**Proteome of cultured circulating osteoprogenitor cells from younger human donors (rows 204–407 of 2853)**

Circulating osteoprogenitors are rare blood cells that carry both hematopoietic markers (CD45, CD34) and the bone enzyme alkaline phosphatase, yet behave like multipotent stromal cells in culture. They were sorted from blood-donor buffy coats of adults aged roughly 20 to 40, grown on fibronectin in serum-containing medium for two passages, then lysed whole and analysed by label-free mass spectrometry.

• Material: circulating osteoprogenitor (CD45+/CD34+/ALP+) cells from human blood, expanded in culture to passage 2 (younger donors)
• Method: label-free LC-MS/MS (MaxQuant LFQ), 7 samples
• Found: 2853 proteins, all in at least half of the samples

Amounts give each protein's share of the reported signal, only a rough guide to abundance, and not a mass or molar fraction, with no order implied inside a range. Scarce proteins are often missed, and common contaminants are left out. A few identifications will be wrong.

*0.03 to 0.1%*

| symbol | protein name |
| --- | --- |
| ACP5 | Tartrate-resistant acid phosphatase type 5 |
| ACTN4 | Alpha-actinin-4 |
| AIF1 | Allograft inflammatory factor 1 |
| AIFM1 | Apoptosis-inducing factor 1, mitochondrial |
| AKR1B1 | Aldo-keto reductase family 1 member B1 |
| ALDH1B1 | Aldehyde dehydrogenase X, mitochondrial |
| ALDH2 | Aldehyde dehydrogenase, mitochondrial |
| ANP32A | Acidic leucine-rich nuclear phosphoprotein 32 family member A |
| ANXA11 | Annexin A11 |
| ANXA4 | Annexin A4 |
| AP1B1 | AP-1 complex subunit beta-1 |
| APOL2 | Apolipoprotein L2 |
| APRT | Adenine phosphoribosyltransferase |
| ARPC4 | Actin-related protein 2/3 complex subunit 4 |
| ARPC5 | Actin-related protein 2/3 complex subunit 5 |
| ATP5F1A | ATP synthase F(1) complex subunit alpha, mitochondrial |
| ATP5PF | ATP synthase peripheral stalk subunit F6, mitochondrial |
| ATP6V0D1 | V-type proton ATPase subunit d 1 |
| ATP6V1A | V-type proton ATPase catalytic subunit A |
| ATP6V1G1 | V-type proton ATPase subunit G 1 |
| C1QBP | Complement component 1 Q subcomponent-binding protein, mitochondrial |
| CAD | Multifunctional protein CAD |
| CANX | Calnexin |
| CAPN1 | Calpain-1 catalytic subunit |
| CAPZA2 | F-actin-capping protein subunit alpha-2 |
| CAT | Catalase |
| CCT4 | T-complex protein 1 subunit delta |
| CCT6A | T-complex protein 1 subunit zeta |
| CD68 | Macrosialin |
| CD9 | CD9 antigen |
| CDC42 | Cell division control protein 42 homolog |
| CES1 | Liver carboxylesterase 1 |
| COMT | Catechol O-methyltransferase |
| COPB2 | Coatomer subunit beta' |
| COPS5 | COP9 signalosome complex subunit 5 |
| COX6B1 | Cytochrome c oxidase subunit 6B1 |
| COX7A2 | Cytochrome c oxidase subunit 7A2, mitochondrial |
| CPVL | Probable serine carboxypeptidase CPVL |
| CREG1 | Protein CREG1 |
| CTSA | Lysosomal protective protein |
| CTSH | Pro-cathepsin H |
| CTSL | Procathepsin L |
| DDX39B | Spliceosome RNA helicase DDX39B |
| DHX9 | ATP-dependent RNA helicase A |
| DPP7 | Dipeptidyl peptidase 2 |
| DPYSL2 | Dihydropyrimidinase-related protein 2 |
| DYNC1H1 | Cytoplasmic dynein 1 heavy chain 1 |
| EEF1B2 | Elongation factor 1-beta |
| EEF1D | Elongation factor 1-delta |
| EEF1G | Elongation factor 1-gamma |
| EIF3B | Eukaryotic translation initiation factor 3 subunit B |
| EIF4A2 | Eukaryotic initiation factor 4A-II |
| ERP29 | Endoplasmic reticulum resident protein 29 |
| ERP44 | Endoplasmic reticulum resident protein 44 |
| ESD | S-formylglutathione hydrolase |
| FERMT3 | Fermitin family homolog 3 |
| FKBP1A | Peptidyl-prolyl cis-trans isomerase FKBP1A |
| G6PD | Glucose-6-phosphate 1-dehydrogenase |
| GAA | Lysosomal alpha-glucosidase |
| GANAB | Neutral alpha-glucosidase AB |
| GBP1 | Guanylate-binding protein 1 |
| GGH | Gamma-glutamyl hydrolase |
| GLB1 | Beta-galactosidase |
| GLRX | Glutaredoxin-1 |
| GPX1 | Glutathione peroxidase 1 |
| GRB2 | Growth factor receptor-bound protein 2 |
| GSR | Glutathione reductase, mitochondrial |
| GSTO1 | Glutathione S-transferase omega-1 |
| GYG1 | Glycogenin-1 |
| H1-4 | Histone H1.4 |
| H2AX | Histone H2AX |
| HCLS1 | Hematopoietic lineage cell-specific protein |
| HEBP1 | Heme-binding protein 1 |
| HEXA | Beta-hexosaminidase subunit alpha |
| HLA-B | HLA class I histocompatibility antigen, B alpha chain |
| HLA-C | HLA class I histocompatibility antigen, C alpha chain |
| HLA-DPA1 | HLA class II histocompatibility antigen, DP alpha 1 chain |
| HLA-DRB1 | HLA class II histocompatibility antigen, DRB1 beta chain |
| HMGB1/HMGB1P1 | High mobility group protein B1 |
| HNRNPA3 | Heterogeneous nuclear ribonucleoprotein A3 |
| HNRNPDL | Heterogeneous nuclear ribonucleoprotein D-like |
| HNRNPF | Heterogeneous nuclear ribonucleoprotein F |
| HNRNPH1 | Heterogeneous nuclear ribonucleoprotein H |
| HNRNPM | Heterogeneous nuclear ribonucleoprotein M |
| HNRNPUL1 | Heterogeneous nuclear ribonucleoprotein U-like protein 1 |
| HSPA4 | Heat shock 70 kDa protein 4 |
| HSPA9 | Stress-70 protein, mitochondrial |
| HSPD1 | 60 kDa heat shock protein, mitochondrial |
| HSPE1 | 10 kDa heat shock protein, mitochondrial |
| IDH2 | Isocitrate dehydrogenase [NADP], mitochondrial |
| ILF2 | Interleukin enhancer-binding factor 2 |
| ITGAX | Integrin alpha-X |
| ITGB2 | Integrin beta-2 |
| ITGB5 | Integrin beta-5 |
| KCTD12 | BTB/POZ domain-containing protein KCTD12 |
| LACC1 | Purine nucleoside phosphorylase LACC1 |
| LACTB | Serine beta-lactamase-like protein LACTB, mitochondrial |
| LAMP1 | Lysosome-associated membrane glycoprotein 1 |
| LASP1 | LIM and SH3 domain protein 1 |
| LDHB | L-lactate dehydrogenase B chain |
| LGMN | Legumain |
| LMNB1 | Lamin-B1 |
| LPXN | Leupaxin |
| LSP1 | Lymphocyte-specific protein 1 |
| MACROH2A1 | Core histone macro-H2A.1 |
| MARCKS | Myristoylated alanine-rich C-kinase substrate |
| MDH2 | Malate dehydrogenase, mitochondrial |
| ME1 | NADP-dependent malic enzyme |
| MIF | Macrophage migration inhibitory factor |
| MTPN | Myotrophin |
| NACA | Nascent polypeptide-associated complex subunit alpha, muscle-specific form |
| NAP1L1 | Nucleosome assembly protein 1-like 1 |
| NCF2 | Neutrophil cytosol factor 2 |
| NCL | Nucleolin |
| NME2 | Nucleoside diphosphate kinase B |
| NPC2 | NPC intracellular cholesterol transporter 2 |
| NUP58 | Nucleoporin p58/p45 |
| OSTF1 | Osteoclast-stimulating factor 1 |
| PABPC1/PABPC3 | Polyadenylate-binding protein 1 |
| PARK7 | Parkinson disease protein 7 |
| PDIA6 | Protein disulfide-isomerase A6 |
| PDXK | Pyridoxal kinase |
| PEBP1 | Phosphatidylethanolamine-binding protein 1 |
| PGLS | 6-phosphogluconolactonase |
| PHB1 | Prohibitin 1 |
| PHB2 | Prohibitin-2 |
| PLD3 | 5'-3' exonuclease PLD3 |
| PLXNA1 | Plexin-A1 |
| PPP1CB | Serine/threonine-protein phosphatase PP1-beta catalytic subunit |
| PPP1R8 | Nuclear inhibitor of protein phosphatase 1 |
| PPP2R1A | Serine/threonine-protein phosphatase 2A 65 kDa regulatory subunit A alpha isoform |
| PPT1 | Palmitoyl-protein thioesterase 1 |
| PRDX3 | Thioredoxin-dependent peroxide reductase, mitochondrial |
| PRDX6 | Peroxiredoxin-6 |
| PSMA4 | Proteasome subunit alpha type-4 |
| PSMA5 | Proteasome subunit alpha type-5 |
| PTGES3 | Prostaglandin E synthase 3 |
| PTMA | Prothymosin alpha |
| PTPRC | Receptor-type tyrosine-protein phosphatase C |
| RAB11B | Ras-related protein Rab-11B |
| RAB1B | Ras-related protein Rab-1B |
| RAB6A | Ras-related protein Rab-6A |
| RAB7A | Ras-related protein Rab-7a |
| RAC2 | Ras-related C3 botulinum toxin substrate 2 |
| RACK1 | Small ribosomal subunit protein RACK1 |
| RAN | GTP-binding nuclear protein Ran |
| RECQL | ATP-dependent DNA helicase Q1 |
| RHOA | Transforming protein RhoA |
| RHOC | Rho-related GTP-binding protein RhoC |
| RHOG | Rho-related GTP-binding protein RhoG |
| RNPEP | Aminopeptidase B |
| RPL10 | Large ribosomal subunit protein uL16 |
| RPL11 | Large ribosomal subunit protein uL5 |
| RPL12 | Large ribosomal subunit protein uL11 |
| RPL18 | Large ribosomal subunit protein eL18 |
| RPL23A | Large ribosomal subunit protein uL23 |
| RPL3 | Large ribosomal subunit protein uL3 |
| RPL30 | Large ribosomal subunit protein eL30 |
| RPL9 | Large ribosomal subunit protein uL6 |
| RPS10 | Small ribosomal subunit protein eS10 |
| RPS17 | Small ribosomal subunit protein eS17 |
| RPS19 | Small ribosomal subunit protein eS19 |
| RPS2 | Small ribosomal subunit protein uS5 |
| RPS20 | Small ribosomal subunit protein uS10 |
| RPS21 | Small ribosomal subunit protein eS21 |
| RPS24 | Small ribosomal subunit protein eS24 |
| RPS28 | Small ribosomal subunit protein eS28 |
| RPS3 | Small ribosomal subunit protein uS3 |
| RPS3A | Small ribosomal subunit protein eS1 |
| RPS4X | Small ribosomal subunit protein eS4, X isoform |
| RPS8 | Small ribosomal subunit protein eS8 |
| RSU1 | Ras suppressor protein 1 |
| RTN4 | Reticulon-4 |
| S100A8 | Protein S100-A8 |
| S100A9 | Protein S100-A9 |
| SDCBP | Syntenin-1 |
| SFPQ | Splicing factor, proline- and glutamine-rich |
| SLC25A6 | ADP/ATP translocase 3 |
| SLC3A2 | Amino acid transporter heavy chain SLC3A2 |
| SND1 | Staphylococcal nuclease domain-containing protein 1 |
| SNRPD1 | Small nuclear ribonucleoprotein Sm D1 |
| SRSF3 | Serine/arginine-rich splicing factor 3 |
| STIP1 | Stress-induced-phosphoprotein 1 |
| SYNCRIP | Heterogeneous nuclear ribonucleoprotein Q |
| TAGLN2 | Transgelin-2 |
| TCP1 | T-complex protein 1 subunit alpha |
| TNS3 | Tensin-3 |
| TOM1 | Target of Myb1 membrane trafficking protein |
| TPD52L2 | Tumor protein D54 |
| TPM4 | Tropomyosin alpha-4 chain |
| TPT1 | Translationally-controlled tumor protein |
| TSN | Translin |
| TSPO | Translocator protein |
| TUBA1A/TUBA3D/TUBA3C | Tubulin alpha-1A chain |
| TUBB6 | Tubulin beta-6 chain |
| TWF2 | Twinfilin-2 |
| TXNRD1 | Thioredoxin reductase 1, cytoplasmic |
| UBA1 | Ubiquitin-like modifier-activating enzyme 1 |
| UBA2 | SUMO-activating enzyme subunit 2 |
| VDAC1 | Non-selective voltage-gated ion channel VDAC1 |
| VPS26A | Vacuolar protein sorting-associated protein 26A |
| VPS35 | Vacuolar protein sorting-associated protein 35 |
| WDR1 | WD repeat-containing protein 1 |
| YWHAQ | 14-3-3 protein theta |